== Homo sapiens Complement C1q subcomponent subunit B (C1QB) ==

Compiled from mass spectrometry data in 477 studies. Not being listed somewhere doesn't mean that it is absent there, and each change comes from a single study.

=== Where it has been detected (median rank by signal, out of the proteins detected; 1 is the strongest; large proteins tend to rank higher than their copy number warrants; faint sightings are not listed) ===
- aortic valve — #60 of 3800 (1 study)
- articular cartilage — #80 of 3800 (2 studies, 66 to 94)
- skull bone marrow — #89 of 4300 (1 study)
- surgical drain fluid — #86 of 1700 (1 study)
- skull — #150 of 4200 (2 studies, 43 to 260)
- drain fluid — #110 of 1500 (1 study)
- femoral artery — #180 of 3600 (1 study)
- intervertebral disc (Homo sapiens with Mycobacterium tuberculosis) — #110 of 1400 (1 study)
- cartilage — #77 of 620 (1 study)
- carotid artery — #110 of 1300 (2 studies, 80 to 140)
- thoracic aorta — #260 of 6800 (1 study)
- mural thrombus — #170 of 1700 (1 study)
- bronchoalveolar lavage fluid (Homo sapiens with Severe acute respiratory syndrome coronavirus 2) — #120 of 720 (1 study)
- bile — #210 of 2000 (2 studies, 160 to 260)
- articular cartilage superficial zone — #52 of 120 (1 study)
- intervertebral disc — #180 of 1400 (1 study)
- wound fluid — #140 of 750 (1 study)
- blood serum — #89 of 320 (35 studies, middle half 72 to 110)
- synovial fluid — #100 of 400 (2 studies, 87 to 110)
- follicular fluid — #160 of 980 (1 study)
- blood plasma — #91 of 320 (73 studies, middle half 80 to 110)
- blood plasma (Homo sapiens with Severe acute respiratory syndrome coronavirus 2) — #88 of 290 (1 study)
- cerebrospinal fluid — #130 of 650 (33 studies, middle half 110 to 180)
- dermis — #220 of 1800 (2 studies, 67 to 380)
- seroma fluid — #83 of 210 (1 study)
- vertebra bone marrow — #430 of 5400 (1 study)
- carotid atherosclerotic plaque — #320 of 3000 (2 studies, 36 to 610)
- sonicate fluid — #260 of 1900 (2 studies, 130 to 380)
- infrarenal aorta — #300 of 2300 (1 study)
- abdominal aorta — #160 of 600 (1 study)
- liver metastasis — #550 of 7000 (1 study)
- infected red blood cells (Plasmodium falciparum with Homo sapiens) — #300 of 1900 (1 study)
- bronchoalveolar lavage fluid — #310 of 1800 (5 studies, 150 to 620)
- cord blood plasma — #90 of 150 (1 study)
- vertebra — #560 of 5700 (1 study)
- bile duct — #500 of 4600 (1 study)
- head and neck squamous cell carcinoma tumor — #710 of 9200 (1 study)
- coronary artery — #220 of 880 (1 study)
- pelvis — #570 of 5400 (1 study)
- pelvis bone marrow — #580 of 5500 (1 study)
- blood — #250 of 950 (3 studies, 210 to 1200)
- arterial media — #210 of 670 (1 study)
- subcutaneous adipose tissue — #530 of 3900 (2 studies, 490 to 560)
- olfactory mucosa — #490 of 3300 (1 study)
- exhaled breath condensate — #140 of 270 (1 study)
- thrombus — #370 of 1800 (2 studies, 130 to 610)
- pancreatic tumor stroma — #410 of 1900 (1 study)
- dermal interstitial fluid — #340 of 1300 (1 study)
- outer annulus fibrosus — #370 of 1500 (1 study)
- adrenal gland — #810 of 6900 (2 studies, 520 to 1100)
- microglia — #840 of 7200 (1 study)
- pancreatic stroma — #440 of 2000 (1 study)
- breast — #670 of 4200 (4 studies, 450 to 1600)
- myocardium — #560 of 2800 (1 study)
- aqueous humor — #290 of 740 (6 studies, 170 to 530)
- melanoma — #860 of 6100 (2 studies, 570 to 1200)
- dental plaque (microbial community with Homo sapiens) — #570 of 2500 (1 study)
- visceral adipose tissue — #570 of 2400 (2 studies, 510 to 640)
- vitreous humor — #300 of 600 (2 studies, 230 to 360)
- gastric tumor stroma — #480 of 1500 (1 study)
- meninges — #660 of 2800 (2 studies, 63 to 1300)
- gingival crevicular fluid — #380 of 880 (1 study)
- mitral valve — #550 of 1900 (2 studies, 520 to 590)
- trigeminal ganglion — #620 of 2300 (1 study)
- melanoma tumor — #700 of 2700 (1 study)
- sural nerve — #410 of 920 (1 study)
- amniotic fluid — #560 of 1700 (2 studies, 440 to 690)
- fibroblastic foci — #600 of 2000 (2 studies, 430 to 780)
- pleura — #1000 of 5500 (1 study)
- nasal secretions — #520 of 1400 (1 study)
- umbilical artery — #320 of 500 (1 study)
- ovarian carcinoma — #960 of 4400 (1 study)
- CA1 region of hippocampus — #1100 of 5300 (1 study)
- craniopharyngioma — #900 of 3600 (1 study)
- right atrial appendage — #950 of 3900 (1 study)
- uterine fluid — #770 of 2400 (1 study)
- colon — #1000 of 4300 (5 studies, 460 to 2000)
- macrophages — #950 of 3600 (2 studies, 940 to 970)
- tear fluid — #880 of 3100 (4 studies, 620 to 1100)
- glomeruli — #1000 of 3800 (2 studies, 920 to 1100)
- metastatic pancreatic ductal adenocarcinoma tumor — #1400 of 7000 (1 study)
- oral squamous cell carcinoma — #1100 of 4600 (1 study)
- lens capsule — #430 of 700 (2 studies, 290 to 580)
- ECRF24 cells — #940 of 3300 (1 study)
- urinary bladder — #910 of 3100 (2 studies, 890 to 930)
- muscle-tendon tissue — #910 of 3000 (1 study)
- left ventricle myocardium — #900 of 2800 (1 study)
- iPSC-derived microglia — #1400 of 6500 (3 studies, 740 to 2500)
- ovarian tumor — #1500 of 7300 (3 studies, 1400 to 1800)
- left atrium — #1200 of 5300 (1 study)
- lung tumor — #1200 of 4700 (5 studies, 800 to 1800)
- skin — #1100 of 3400 (9 studies, middle half 860 to 1400)
- monocyte-derived macrophages — #1400 of 5700 (4 studies, 330 to 3800)
- ovary — #900 of 2300 (1 study)
- lymph node perfusate — #740 of 1500 (1 study)
- duodenum — #750 of 1500 (1 study)
- heart — #1300 of 4300 (2 studies, 1100 to 1500)
- stratum corneum — #1200 of 3500 (1 study)
- anterior lens capsule — #1500 of 5500 (1 study)
- cerebral cortex — #1600 of 6100 (2 studies, 850 to 2300)
- gastric tumor tissue immune cells — #860 of 1600 (1 study)
- synovial membrane — #1800 of 7000 (1 study)
- mature scar — #810 of 1400 (1 study)
- entorhinal cortex — #1500 of 4800 (1 study)
- ocular surface — #880 of 1600 (1 study)
- lung — #1200 of 2900 (8 studies, middle half 850 to 1400)
- tumor interstitial fluid — #1100 of 2200 (1 study)
- pancreatic tumor — #1100 of 2600 (3 studies, 890 to 2400)
- ileum — #1400 of 3500 (1 study)
- colorectal tumor — #1500 of 4000 (5 studies, 1300 to 2200)
- left atrial appendage — #1100 of 2200 (1 study)
- naive T cells — #1800 of 5400 (1 study)
- high-grade glioma — #1400 of 3500 (2 studies, 1300 to 1500)
- colon goblet cells — #2000 of 6800 (1 study)
- frontal cortex — #1500 of 3700 (3 studies, 770 to 1600)
- gingiva — #940 of 1400 (1 study)
- brain — #1800 of 5100 (3 studies, 1500 to 2700)
- glioblastoma — #1200 of 2300 (3 studies, 500 to 1400)
- lung alveoli — #1100 of 1700 (1 study)
- thyroid — #1100 of 1900 (1 study)
- colon submucosa/wall — #1400 of 3000 (1 study)
- urine — #1200 of 2300 (2 studies, 1000 to 1500)
- rectal cancer — #1700 of 4000 (1 study)
- olfactory bulb — #1500 of 3300 (1 study)
- glioblastoma tumor — #1500 of 3100 (1 study)
- colon mucosa — #1500 of 3300 (3 studies, 1400 to 1800)
- liver — #1800 of 4700 (19 studies, middle half 1300 to 2800)
- breast tumor — #1500 of 3200 (7 studies, 590 to 2700)
- interventricular septum — #2000 of 5400 (1 study)
- amnion — #1300 of 2100 (1 study)
- feces (microbial community with Homo sapiens) — #1100 of 1600 (1 study)
- kidney — #1500 of 2900 (3 studies, 940 to 2100)
- right atrium — #2000 of 5200 (2 studies, 1700 to 2300)
- lymph node — #1300 of 2000 (1 study)
- cortical organoids — #2000 of 4900 (1 study)
- colon organoids — #2500 of 7500 (1 study)
- parietal cortex — #1800 of 3700 (1 study)
- skeletal muscle — #1600 of 3000 (3 studies, 930 to 1600)
- pancreatic neuroendocrine neoplasm — #2500 of 7000 (1 study)
- Burkitt lymphoma tumor — #2100 of 4900 (1 study)
- exocrine pancreas parenchyma — #1500 of 2500 (1 study)
- tonsil — #1800 of 3600 (2 studies, 1500 to 2200)
- temporal lobe — #1900 of 3800 (1 study)
- brainstem — #1900 of 4000 (1 study)
- perirhinal cortex — #2200 of 4900 (1 study)
- jejunal mucosa — #2600 of 6400 (1 study)
- thyroid gland — #2100 of 4100 (2 studies, 1500 to 2700)
- epithelium overlying fibroblastic foci — #1700 of 2500 (1 study)
- tumor — #2700 of 6200 (1 study)
- cartilage chondrocytes — #1900 of 3100 (1 study)
- heart left ventricle — #2500 of 5300 (2 studies, 1700 to 3300)
- alveolar type 2 epithelial cells — #1800 of 2600 (1 study)
- hippocampus — #2500 of 5000 (2 studies, 1900 to 3100)
- esophagus — #2700 of 5800 (3 studies, 2100 to 4200)
- paraganglioma — #2100 of 3500 (1 study)
- colorectal adenoma — #2600 of 5200 (2 studies, 2000 to 3100)
- temporal cortex — #2500 of 4800 (2 studies, 2100 to 2800)
- left ventricle — #2700 of 5600 (4 studies, 2500 to 3500)
- occipital cortex — #2200 of 3800 (1 study)
- occipital artery — #2400 of 4200 (1 study)
- medulloblastoma tumor — #3500 of 8300 (1 study)
- white matter — #3200 of 6900 (1 study)
- spleen — #2200 of 3200 (1 study)
- temporal artery — #2600 of 4200 (1 study)
- nasal mucosa — #2600 of 4000 (1 study)
- pancreas — #3300 of 6300 (2 studies, 2400 to 4200)
- kidney tubulointerstitium — #3400 of 6800 (1 study)
- medulloblastoma — #3700 of 7700 (2 studies, 3400 to 4000)
- kidney tubules — #3400 of 5000 (1 study)
- soleus muscle — #3900 of 5800 (1 study)
- kidney cortex — #4100 of 6200 (1 study)
- prefrontal cortex — #5000 of 8500 (1 study)
- choroid plexus organoids — #4300 of 6300 (1 study)

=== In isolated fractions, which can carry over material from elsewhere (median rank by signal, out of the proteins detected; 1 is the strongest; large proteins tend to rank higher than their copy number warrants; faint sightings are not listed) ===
- spinal microtissues, culture medium — #32 of 830 (1 study)
- cerebrospinal fluid, extracellular vesicles — #48 of 1300 (1 study)
- blood plasma, depleted of abundant proteins (Homo sapiens with Salmonella enterica) — #35 of 350 (1 study)
- blood plasma, extracellular vesicles — #53 of 740 (13 studies, middle half 24 to 84)
- blood serum, pH 7 detergent phase fraction — #27 of 170 (1 study)
- blood plasma, depleted of abundant proteins — #48 of 540 (29 studies, middle half 38 to 63)
- blood plasma, bead-enriched proteins — #34 of 240 (1 study)
- blood serum, pH 11 detergent phase fraction — #31 of 160 (1 study)
- ascites, soluble fraction — #49 of 380 (1 study)
- blood serum, extracellular vesicles — #65 of 580 (2 studies, 60 to 70)
- blood serum, depleted of abundant proteins — #70 of 580 (14 studies, middle half 54 to 84)
- pericardial fluid, depleted of abundant proteins — #65 of 380 (1 study)
- synovial fluid, depleted of abundant proteins — #64 of 350 (1 study)
- blood serum, extracellular vesicles (Homo sapiens with Mycobacterium tuberculosis) — #68 of 390 (1 study)
- atherosclerotic plaque, culture medium — #75 of 470 (1 study)
- ascites, depleted of abundant proteins — #83 of 420 (1 study)
- palmar fascia, decellularized extracellular matrix — #96 of 430 (1 study)
- cerebrospinal fluid, depleted of abundant proteins — #130 of 750 (3 studies, 96 to 140)
- blood plasma, extracellular vesicles (Homo sapiens with Leishmania infantum) — #85 of 300 (1 study)
- amniotic fluid, extracellular vesicles — #290 of 3400 (3 studies, 180 to 550)
- aortic valve, core matrisome extract — #140 of 740 (1 study)
- breast adipose tissue, extracellular vesicles — #250 of 2300 (1 study)
- articular cartilage explants, culture medium — #120 of 460 (1 study)
- blood plasma, perchloric acid-soluble fraction — #140 of 660 (1 study)
- cerebrospinal fluid, bead-enriched fraction — #200 of 880 (1 study)
- ascites, extracellular vesicles — #280 of 1600 (2 studies, 58 to 510)
- endometrial tumor, extracellular vesicles — #210 of 900 (1 study)
- placenta, extracellular matrix — #240 of 1100 (1 study)
- HUVEC, extracellular matrix deposit — #300 of 1700 (1 study)
- aorta, anion exchange late peak — #330 of 1700 (1 study)
- HUVEC, culture medium — #460 of 3100 (1 study)
- aorta, heparin cation exchange peak — #360 of 1900 (1 study)
- lung, insoluble fraction — #320 of 1400 (1 study)
- leukocyte- and platelet-rich fibrin, culture medium — #260 of 900 (1 study)
- PLB-985 cells, extracellular vesicles (Homo sapiens with Aspergillus fumigatus) — #360 of 1500 (1 study)
- angular gyrus, sarkosyl-insoluble fraction — #880 of 7500 (1 study)
- aorta, whole extract — #360 of 1200 (1 study)
- cerebral cortex, microvessels — #1100 of 6100 (1 study)
- metastatic melanoma tissue, extracellular vesicles — #1300 of 6000 (1 study)

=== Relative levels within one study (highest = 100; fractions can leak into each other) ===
- fibroblastic foci 100, mature scar 46, lung alveoli 31
- skull 100, vertebra 44, pelvis 41
- fractions of blood plasma: depleted of abundant proteins 100, extracellular vesicles 76, whole 46
- gastric tumor stroma 100, gastric tumor tissue immune cells 37
- fractions of aorta: whole extract 100, anion exchange late peak 60, anion exchange early peak 25

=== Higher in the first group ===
- severe vs mild COVID-19 [extracellular vesicles isolated from human blood plasma]: 2.2-fold (n=8)
- hESC-macrophage engraftment vs no macrophages, day 3 [engineered cardiac microtissues from human embryonic stem cell-derived cardiomyocytes and fibroblasts]: quantified only in Macrophage day 3 (n=7)
- subarachnoid hemorrhage vs control [cerebrospinal fluid from human patients]: 1.5-fold (n=4)
- toxic epidermal necrolysis vs healthy skin [pan-cytokeratin-positive keratinocytes laser-microdissected from FFPE skin biopsies of people]: 5.4-fold (n=5)
- IFNγ plus LPS (48 h) vs untreated [macrophages differentiated from human induced pluripotent stem cells]: 2-fold (n=3)
- chromophobe renal cell carcinoma tumour vs adjacent healthy kidney tissue [adjacent non-tumour kidney tissue from patients with chromophobe renal cell carcinoma]: 4.2-fold (n=10)
- lymphocyte-rich hepatocellular carcinoma vs adjacent normal tissue [formalin-fixed paraffin-embedded liver tissue from patients with hepatocellular carcinoma]: 1.7-fold (n=13)
- severe alcohol-related hepatitis vs healthy liver [RIPA-soluble protein fraction of human liver tissue]: 3.6-fold (n=11)
- alcohol-related cirrhosis vs healthy liver [RIPA-soluble protein fraction of human liver tissue]: 2.4-fold (n=11)
- extracellular ORF8 (48 h) vs mock [human monocyte-derived M1 macrophages (M-CSF differentiated, then LPS and IFN-γ for 2 days)]: 2-fold (n=3)
- acinar cell carcinoma vs normal [formalin-fixed paraffin-embedded pancreas tissue from people]: 3.5-fold (n=9)
- pancreatoblastoma vs normal [formalin-fixed paraffin-embedded pancreas tissue from people]: 4.9-fold (n=9)
- pancreatic ductal adenocarcinoma vs normal [formalin-fixed paraffin-embedded pancreas tissue from people]: 6.4-fold (n=9)
- blood frozen at -80 °C for 21 days vs fresh, ghosts [hemoglobin-depleted erythrocyte ghosts from human donor blood]: 14-fold (n=3)
- blood frozen at -80 °C for 21 days vs fresh, extruded vesicles [erythrocyte membrane vesicles extruded from ghosts of human donor erythrocytes]: 6.3-fold (n=3)
- blood frozen at -80 °C for 21 days vs fresh, ultracentrifuged vesicles [erythrocyte membrane vesicles from human donor erythrocytes, purified by ultracentrifugation on a citrate cushion]: 16-fold (n=3)
- M1-like polarization (IFN-gamma + LPS) vs M0 macrophages [PMA-differentiated human THP-1 macrophages]: quantified only in M1 (n=3)
- recipients 4 weeks after transplantation vs donors before transplantation [urine of people in living kidney transplantation]: 1.9-fold (n=23)
- reconditioning with whole blood vs decellularized [tissue-engineered human veins]: 3.6-fold (n=15)

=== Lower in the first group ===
- adrenocortical tumour vs normal adrenal tissue [adrenal gland tissue from children]: 3.3-fold (n=32)
- about 31-33 weeks vs about 20 weeks of gestation [albumin-depleted amniotic fluid from pregnant women]: 1.7-fold (n=7)
- future preeclampsia vs uncomplicated pregnancy [serum from women in the first trimester of pregnancy]: 1.7-fold (n=30)
- triple-negative breast tumor vs matched adjacent non-tumor tissue [surgically resected breast tissue from patients with triple-negative breast cancer]: 2.3-fold (n=9)
- complicated lesion vs atheromatous plaque [human carotid artery tissue]: quantified only in Atheroma (n=5)
- development group (neonates and infants) vs children and adults [brain microvessels isolated from post-mortem human cortex]: 2.3-fold (n=10)
- primary colorectal carcinoma vs normal adjacent mucosa [colon tissue of patients with metastatic colorectal cancer]: 2.3-fold (n=4)
- colorectal cancer tumor vs adjacent normal tissue [colon tissue from colorectal cancer patients]: 2-fold (n=45)
- M1 polarization (LPS + IFN-gamma) vs M2 polarization (IL-4 + IL-13) [in vitro polarized macrophages derived from blood monocytes of healthy donors]: 2.7-fold (n=3)
- psoriatic lesional skin vs healthy skin [skin biopsies of human volunteers and psoriasis patients]: 2-fold (n=5)
- postoperative leakage vs no leakage, day 3 after surgery [postoperative abdominal drain fluid from patients after pancreatic surgery]: 2.6-fold (n=14)

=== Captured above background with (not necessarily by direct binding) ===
- streptolysin O pull-down vs GFP pull-down [pooled human plasma affinity-enriched on Strep-Tactin resin with a tagged bait]: quantified only in SLO bait (n=3, technical repeats)
- streptolysin O pull-down vs C5a peptidase pull-down [pooled human plasma affinity-enriched on Strep-Tactin resin with a tagged bait]: 5.6-fold (n=3, technical repeats)
- streptolysin O pull-down vs GFP pull-down, 50% plasma [pooled human plasma affinity-enriched on Strep-Tactin resin with a tagged bait]: quantified only in SLO 50% (n=3, technical repeats)
- streptolysin O pull-down vs C5a peptidase pull-down, 50% plasma [pooled human plasma affinity-enriched on Strep-Tactin resin with a tagged bait]: quantified only in SLO 50% (n=3, technical repeats); this study has 2 more such comparisons
- streptolysin O pull-down vs GFP alone, undiluted plasma [Strep-Tactin pull-downs from pooled human blood plasma]: 42-fold (n=3, technical repeats)
- C5a peptidase pull-down vs GFP alone, undiluted plasma [Strep-Tactin pull-downs from pooled human blood plasma]: 10-fold (n=3, technical repeats)
- streptolysin O pull-down vs GFP alone, plasma diluted to 50% [Strep-Tactin pull-downs from pooled human blood plasma]: 16-fold (n=3, technical repeats)
- C5a peptidase pull-down vs GFP alone, plasma diluted to 50% [Strep-Tactin pull-downs from pooled human blood plasma]: 3.6-fold (n=3, technical repeats)
- nanoparticle set A enrichment vs no nanoparticles [human cerebrospinal fluid peptides in the flow-through of mixed-mode anion exchange glycopeptide enrichment]: 17-fold (n=2)
- guanidine-extracted ECM-enriched fraction vs tissue lysis buffer soluble fraction [engineered vascular tissues (fibrin-based 3D hydrogels) from primary human aortic smooth muscle cells, deglycosylated]: 13-fold (n=7)
- NUDT5-3xFlag pull-down vs untagged control pull-down [anti-FLAG pull-downs from human HEK293T cells]: 2-fold (n=3, technical repeats)
- NUDT5 Y74F-3xFlag pull-down vs untagged control pull-down [anti-FLAG pull-downs from human HEK293T cells]: 2-fold (n=3, technical repeats)

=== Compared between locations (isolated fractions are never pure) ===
- anion exchange early peak vs protein extract [guanidine-HCl extracts of thoracic aortic aneurysm tissue from patients]: 2.8-fold lower (n=3)
- EV-rich SEC fraction vs bulk protein SEC fraction [Homo sapiens ascites]: 2.6-fold lower (n=12)
- extracellular vesicles vs neat plasma [Homo sapiens blood plasma]: 3.4-fold higher (n=2, technical repeats)
- density fraction 7 (mitochondria-enriched EVs) vs fraction 4 (endo-lysosomal-enriched EVs) [extracellular vesicles isolated by density gradient from postmortem brain tissue of individuals with Alzheimer's disease]: 2.2-fold higher (n=8)
- immune-enriched vs tumor-enriched cellular neighborhood [archival FFPE triple-negative breast cancer tissue, laser-microdissected cellular neighborhoods]: 2.8-fold higher (n=4)
- extracellular vesicles vs input CSF [Homo sapiens cerebrospinal fluid]: 7.9-fold higher (n=2, technical repeats)
- fibroblastic focus vs adjacent alveoli [Homo sapiens]: 2.9-fold higher (n=6)
- fibroblastic foci vs IPF alveoli [laser-capture microdissected formalin-fixed lung tissue from humans]: 3.8-fold higher (n=12)
- tumor cell regions vs cancer-associated fibroblast regions [Homo sapiens]: quantified only in CAFs (n=3)
- stroma vs tumor epithelium [Homo sapiens]: 11-fold higher (n=15)
- skull vs pelvis [Homo sapiens]: 2.1-fold higher (n=15)
- skull vs vertebra [Homo sapiens]: 1.9-fold higher (n=15)
- subacromial bursa vs supraspinatus tendon [Homo sapiens]: 4-fold lower (n=7)
- synovial fluid vs blood plasma [Homo sapiens]: 1.9-fold lower (n=9)